Os05g0313500 – Os05g0313500 protein in Oryza sativa

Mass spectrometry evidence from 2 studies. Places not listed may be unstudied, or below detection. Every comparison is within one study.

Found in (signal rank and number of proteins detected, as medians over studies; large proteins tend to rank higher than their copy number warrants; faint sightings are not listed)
• seedling: rank 2100 of 4200 (1 study)
• shoot: rank 2500 of 4300 (1 study)
• shoot (Oryza sativa with Rhizoctonia solani): rank 2700 of 4300 (1 study)